# WW domain-containing protein (orf19.8990) in Candida albicans

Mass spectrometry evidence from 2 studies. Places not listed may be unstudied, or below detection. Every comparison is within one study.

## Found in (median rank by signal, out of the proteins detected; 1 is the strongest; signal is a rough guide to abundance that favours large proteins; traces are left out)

* cultured cells  #1100 of 3300 (1 study)
* bone marrow-derived macrophages (Mus musculus with Candida albicans)  #2700 of 9300 (1 study)

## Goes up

* YNB-NAG vs YNB minimal medium — Candida albicans SC5314 cells — 3.2× (n=4)